Sus scrofa Heterogeneous nuclear ribonucleoprotein A/B isoform b (HNRNPAB)

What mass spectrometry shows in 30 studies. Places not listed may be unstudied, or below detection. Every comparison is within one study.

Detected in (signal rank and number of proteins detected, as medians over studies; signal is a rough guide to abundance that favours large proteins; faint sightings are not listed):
• IPEC-J2 cells: rank 100 of 2000 (1 study)
• IPEC-J2 cells (Sus scrofa with Salmonella enterica): rank 100 of 2100 (1 study)
• pancreatic ductal organoids: rank 220 of 8300 (1 study)
• ileum: rank 140 of 3300 (1 study)
• endometrium: rank 230 of 5100 (1 study)
• duodenum: rank 200 of 3500 (1 study)
• jejunum: rank 220 of 3500 (1 study)
• peripheral blood mononuclear cells: rank 200 of 2800 (1 study)
• lung: rank 300 of 4200 (2 studies, 280 to 320)
• pancreas: rank 390 of 6500 (2 studies)
• stomach pylorus: rank 330 of 3000 (1 study)
• airway leukocytes: rank 300 of 2400 (1 study)
• lung: rank 430 of 4600 (1 study)
• cecum: rank 380 of 3500 (1 study)
• pituitary gland: rank 610 of 6400 (1 study)
• distal colon: rank 460 of 3200 (1 study)
• jejunum (Sus scrofa domesticus with Porcine epidemic diarrhea virus): rank 290 of 1300 (1 study)
• lung lower lobe: rank 470 of 3200 (1 study)
• lung upper lobe: rank 470 of 2900 (1 study)
• anterior pituitary cells: rank 700 of 6400 (1 study)
• skeletal muscle: rank 250 of 780 (1 study)
• liver: rank 560 of 3700 (2 studies, 320 to 820)
• breast: rank 440 of 2200 (1 study)
• jejunum: rank 350 of 1300 (1 study)
• granulosa cells: rank 660 of 3700 (2 studies, 530 to 790)
• artery: rank 530 of 2100 (1 study)
• proximal colon: rank 690 of 3500 (1 study)
• glomerulus: rank 520 of 1400 (1 study)
• small intestine submucosa: rank 560 of 1300 (1 study)
• heart: rank 770 of 2400 (1 study)
• heart left ventricle: rank 820 of 2400 (2 studies, 760 to 870)
• kidney: rank 990 of 3300 (1 study)
• fermented sausage (Sus scrofa with Lactococcus lactis): rank 760 of 1900 (1 study)
• vocal fold: rank 730 of 1600 (1 study)
• skeletal muscle: rank 1100 of 3000 (1 study)
• cerebral cortex: rank 1400 of 4600 (1 study)
• caudate nucleus: rank 2900 of 5100 (1 study)

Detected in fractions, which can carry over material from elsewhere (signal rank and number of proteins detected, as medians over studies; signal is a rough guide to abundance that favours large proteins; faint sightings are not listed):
• kidney, cytosol: rank 300 of 1600 (1 study)
• artery, decellularized extracellular matrix: rank 440 of 2400 (1 study)
• liver, cytosol: rank 380 of 1300 (1 study)